Title: Gallus gallus BH3-interacting domain death agonist (BID)

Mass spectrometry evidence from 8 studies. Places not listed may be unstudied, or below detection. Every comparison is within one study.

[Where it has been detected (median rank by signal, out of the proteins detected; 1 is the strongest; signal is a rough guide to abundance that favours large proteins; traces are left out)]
  midbrain; no. 410 of 5800 (1 study)
  DT40 cells; no. 1000 of 5100 (2 studies, 940 to 1100)
  brain; no. 1600 of 6300 (1 study)
  DF-1 cells (Gallus gallus with Infectious bursal disease virus); no. 1200 of 2900 (1 study)
  bursa of Fabricius (Gallus gallus with Reticuloendotheliosis virus); no. 2000 of 5600 (1 study)
  DF-1 cells; no. 1400 of 2800 (1 study)
  chondrogenic micromass culture; no. 2300 of 5900 (1 study)
  liver; no. 2300 of 5300 (1 study)

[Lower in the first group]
  day 15 vs day 1 of chondrogenic culture [chondrogenic micromass cultures from chicken embryonic limb bud chondroprogenitor cells]: 7.1x (n=3)
  day 6 vs day 1 of chondrogenic culture [chondrogenic micromass cultures from chicken embryonic limb bud chondroprogenitor cells]: 6.4x (n=3)